## Proteome of late two-cell mouse embryos [1-306 of 5217]

Mouse embryos were collected late in the two-cell stage and lysed whole for low-input proteomics. In the mouse, the major wave of zygotic genome activation happens at this stage, when the embryo begins transcribing its own genes and clearing maternal transcripts.

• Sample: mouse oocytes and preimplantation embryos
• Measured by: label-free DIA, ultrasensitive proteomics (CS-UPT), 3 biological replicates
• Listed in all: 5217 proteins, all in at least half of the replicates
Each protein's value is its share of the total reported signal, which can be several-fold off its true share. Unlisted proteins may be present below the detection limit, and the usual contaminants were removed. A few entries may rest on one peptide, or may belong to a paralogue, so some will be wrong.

rank	gene name	share (%)	detected in
1	Ldhb	1.9	3/3
2	Padi6	1.7	3/3
3	Ooep	1.6	3/3
4	Zp3	1.5	3/3
5	Prdx1	1.4	3/3
6	Dnmt1	1.4	3/3
7	Hsp90b1	1	3/3
8	Pla2g4c	1	3/3
9	Hspa8	0.94	3/3
10	Uhrf1	0.9	3/3
11	Bpgm	0.88	3/3
12	Tubb4b	0.85	3/3
13	Nlrp14	0.78	3/3
14	Zbed3	0.75	3/3
15	Ezhip	0.75	3/3
16	Pdia3	0.7	3/3
17	Hsp90ab1	0.65	3/3
18	Tle6	0.65	3/3
19	Akr1b1	0.63	3/3
20	Ubb/Ubc	0.63	3/3
21	Actbl2	0.63	3/3
22	Uchl1	0.59	3/3
23	Rdx	0.57	3/3
24	Actc1	0.55	3/3
25	Pebp1	0.55	3/3
26	Spin1	0.54	3/3
27	Zp2	0.53	3/3
28	Khdc3	0.53	3/3
29	Ube2d3	0.49	3/3
30	Ckb	0.49	3/3
31	Prdx4	0.48	3/3
32	Pkm	0.48	3/3
33	Ywhaz	0.47	3/3
34	Nudt5	0.47	3/3
35	Pecr	0.46	3/3
36	Tuba1a	0.45	3/3
37	Hspa5	0.44	3/3
38	G6pdx	0.43	3/3
39	Ldha	0.43	3/3
40	Prdx2	0.41	3/3
41	Zp1	0.4	3/3
42	Hspe1	0.38	3/3
43	Hspd1	0.35	3/3
44	Gdpd1	0.35	3/3
45	Aldh2	0.35	3/3
46	Anxa7	0.34	3/3
47	Ywhag	0.34	3/3
48	Akr1a1	0.33	3/3
49	Nlrp4f	0.33	3/3
50	Cfl1	0.32	3/3
51	Nlrp5	0.32	3/3
52	Aldh9a1	0.31	3/3
53	Cryl1	0.31	3/3
54	Gyg1	0.3	3/3
55	Aldoa	0.3	3/3
56	Cltc	0.29	3/3
57	Aass	0.28	3/3
58	Npm2	0.27	3/3
59	Sugt1	0.27	3/3
60	Acat1	0.27	3/3
61	P4hb	0.26	3/3
62	Hsp90aa1	0.25	3/3
63	Paox	0.25	3/3
64	Eef2	0.25	3/3
65	Adss2	0.24	3/3
66	Nudc	0.24	3/3
67	Ogdh	0.23	3/3
68	Ran	0.23	3/3
69	Nlrp4a	0.21	3/3
70	Prdx5	0.21	3/3
71	Dld	0.21	3/3
72	Sod1	0.21	3/3
73	Cs	0.21	3/3
74	Hsph1	0.21	3/3
75	Actg1	0.21	3/3
76	Hspa9	0.21	3/3
77	Sugp1	0.21	3/3
78	Ppia	0.2	3/3
79	Eif4a1	0.2	3/3
80	Gapdh	0.2	3/3
81	Atp5f1a	0.2	3/3
82	Ywhab	0.19	3/3
83	Nlrp9b	0.19	3/3
84	Eef1a1	0.19	3/3
85	Lcp1	0.19	3/3
86	Vat1	0.18	3/3
87	Bcl2l10	0.18	3/3
88	Aldh7a1	0.18	3/3
89	Vcp	0.18	3/3
90	Hist1h2bp	0.17	3/3
91	Gdi2	0.17	3/3
92	Gsta1	0.17	3/3
93	Rufy1	0.17	3/3
94	Oas1d	0.17	3/3
95	Kpnb1	0.17	3/3
96	Nsf	0.17	3/3
97	Uba1	0.17	3/3
98	Mvp	0.17	3/3
99	Mdh2	0.16	3/3
100	Arg2	0.16	3/3
101	Eno1	0.16	3/3
102	Mtmr14	0.15	3/3
103	Actb	0.15	3/3
104	Tubb6	0.15	3/3
105	Plaa	0.15	3/3
106	Gda	0.15	3/3
107	Ggct	0.15	3/3
108	Dppa5a	0.15	3/3
109	Cct3	0.14	3/3
110	Gsta4	0.14	3/3
111	Tpd52	0.14	3/3
112	Hyou1	0.14	3/3
113	Slc25a31	0.14	3/3
114	Dlst	0.14	3/3
115	Gstm5	0.14	3/3
116	Idh3a	0.14	3/3
117	Wdr1	0.13	3/3
118	Ak2	0.13	3/3
119	Cct8	0.12	3/3
120	Ak4	0.12	3/3
121	Nsfl1c	0.12	3/3
122	Slc25a5	0.12	3/3
123	Hspa4	0.12	3/3
124	Cand1	0.12	3/3
125	Miox	0.12	3/3
126	Eef1d	0.12	3/3
127	H3c1/H3c2	0.12	3/3
128	Skp1	0.12	3/3
129	Pdia6	0.11	3/3
130	Pdcd5	0.11	3/3
131	Atp5f1b	0.11	3/3
132	Arhgdia	0.11	3/3
133	Psmd5	0.11	3/3
134	Cul1	0.11	3/3
135	Srsf1	0.11	3/3
136	Mdh1	0.11	3/3
137	Gmds	0.11	3/3
138	Sh3bgrl3	0.11	3/3
139	St13	0.11	3/3
140	Cct7	0.11	3/3
141	Isyna1	0.11	3/3
142	Ywhae	0.11	3/3
143	H4c1	0.11	3/3
144	Pcna	0.11	3/3
145	Calr	0.1	3/3
146	Copa	0.1	3/3
147	Slc25a3	0.1	3/3
148	Impdh2	0.1	3/3
149	Stip1	0.1	3/3
150	Pycr3	0.1	3/3
151	Vapa	0.1	3/3
152	Rab11b	0.099	3/3
153	Kbtbd8	0.099	3/3
154	Phb1	0.098	3/3
155	Rab7a	0.097	3/3
156	Kpna2	0.096	3/3
157	Otub1	0.096	3/3
158	Pafah1b3	0.095	3/3
159	Dnm1l	0.095	3/3
160	Calm1/Calm2/Calm3	0.095	3/3
161	Guf1	0.095	3/3
162	Fahd2a	0.094	3/3
163	Tcp1	0.094	3/3
164	Nap1l4	0.093	3/3
165	Tubb5	0.093	3/3
166	Eloc	0.093	3/3
167	Immt	0.093	3/3
168	Fkbp1a	0.092	3/3
169	Bub1b	0.092	3/3
170	Rgn	0.092	3/3
171	Tubb4a	0.091	3/3
172	Phb2	0.09	3/3
173	Apeh	0.089	3/3
174	Tkt	0.089	3/3
175	Myl6	0.089	3/3
176	Acox3	0.088	3/3
177	Akr7a2	0.088	3/3
178	Pcbp1	0.088	3/3
179	Ddb1	0.087	3/3
180	Galm	0.087	3/3
181	Rhot1	0.086	3/3
182	Tubb2a	0.086	3/3
183	Paxbp1	0.085	2/3
184	Tomm34	0.083	3/3
185	Glrx	0.083	3/3
186	Nlrp4e	0.082	3/3
187	Eef1g	0.081	3/3
188	Rabl3	0.081	3/3
189	Psmd9	0.08	3/3
190	Rab6a	0.08	3/3
191	Znf496	0.078	3/3
192	Lsm3	0.078	3/3
193	Hsd17b4	0.077	3/3
194	Tbc1d15	0.077	3/3
195	Thop1	0.077	3/3
196	Lonp1	0.076	3/3
197	Pgs1	0.075	3/3
198	Rhpn2	0.075	3/3
199	Map4	0.074	3/3
200	Park7	0.073	3/3
201	Arf5	0.072	3/3
202	Afg3l2	0.071	3/3
203	Myl12b	0.071	3/3
204	Gatd3	0.071	3/3
205	Pgk1	0.07	3/3
206	Tmem14c	0.07	3/3
207	Ddx19a	0.07	3/3
208	Ppp3cb	0.07	3/3
209	Pgls	0.07	3/3
210	Gpi	0.07	3/3
211	Rab14	0.07	3/3
212	Clint1	0.07	3/3
213	Marchf5	0.068	3/3
214	Ddost	0.068	3/3
215	Ppa1	0.068	3/3
216	Pdcd6ip	0.068	3/3
217	Dcakd	0.068	3/3
218	Tpi1	0.068	3/3
219	Tubb2b	0.068	3/3
220	Nipsnap2	0.067	3/3
221	Ywhaq	0.067	3/3
222	Fam151a	0.067	3/3
223	Grhpr	0.066	3/3
224	Niban1	0.066	2/3
225	Tcl1b2	0.066	3/3
226	Ahcy	0.065	3/3
227	Ldhc	0.065	3/3
228	Copb2	0.065	3/3
229	Prdx3	0.064	3/3
230	Ppp2r1a	0.064	3/3
231	Acp1	0.064	3/3
232	Cct2	0.064	3/3
233	Pdia4	0.064	3/3
234	Fabp5	0.063	3/3
235	Ccdc110	0.063	3/3
236	Hint1	0.063	3/3
237	Naxe	0.063	3/3
238	Ddx3x	0.063	3/3
239	Carhsp1	0.062	3/3
240	Fh	0.062	3/3
241	Pank2	0.061	3/3
242	Snx12	0.06	3/3
243	Cox4i1	0.06	3/3
244	Ube2m	0.06	3/3
245	Lrrc47	0.059	3/3
246	Atp6v1b2	0.059	3/3
247	Tacc3	0.059	3/3
248	Crym	0.059	3/3
249	Psmb6	0.059	3/3
250	Pls1	0.059	3/3
251	Srm	0.059	3/3
252	Hadhb	0.058	3/3
253	Rps25	0.058	3/3
254	Cct6a	0.057	3/3
255	Tbca	0.057	3/3
256	Atp5if1	0.057	3/3
257	Oas1c	0.057	3/3
258	Canx	0.057	3/3
259	Cep162	0.057	3/3
260	Pafah1b1	0.057	3/3
261	Chchd3	0.057	3/3
262	Eef1b	0.056	3/3
263	Tfam	0.056	3/3
264	Flnb	0.056	3/3
265	Rac1	0.056	3/3
266	Atp5po	0.055	3/3
267	Fkbp2	0.055	3/3
268	Cdo1	0.054	3/3
269	Capza1	0.054	3/3
270	Atp5mf	0.054	3/3
271	Ddt	0.054	3/3
272	Trim32	0.054	3/3
273	Mecr	0.053	3/3
274	Cops4	0.053	3/3
275	Cox6c	0.053	3/3
276	Myh9	0.052	3/3
277	Psmf1	0.052	3/3
278	Vma22	0.052	3/3
279	Capzb	0.052	3/3
280	Aldh4a1	0.052	3/3
281	Tmed9	0.051	3/3
282	H2ac4/H2ac6/H2ac7/…	0.051	3/3
283	Apoo	0.051	3/3
284	Cfl2	0.051	3/3
285	Arcn1	0.051	3/3
286	Vdac3	0.051	3/3
287	Ube2g1	0.051	3/3
288	Get3	0.051	3/3
289	Fxr1	0.049	3/3
290	Ppib	0.049	3/3
291	Rab27b	0.049	3/3
292	Cpt2	0.049	3/3
293	Aifm1	0.048	3/3
294	Rbx1	0.048	3/3
295	Vac14	0.048	3/3
296	Gbe1	0.048	3/3
297	Adcy6	0.048	3/3
298	Nasp	0.048	3/3
299	Eea1	0.047	3/3
300	Uqcrfs1	0.047	3/3
301	Prkcsh	0.046	3/3
302	Cyb5r3	0.046	3/3
303	Lin54	0.046	2/3
304	Eprs1	0.046	3/3
305	Tuba3a	0.046	3/3
306	Hspa2	0.045	3/3

The most abundant proteins are still largely maternal: subcortical maternal complex members (Padi6, Ooep, Tle6, Khdc3), the zona pellucida proteins, and Dnmt1 and Uhrf1. Proteins made from newly activated zygotic genes generally take time to accumulate, so a whole-embryo proteome at this stage mostly reflects the inherited stock.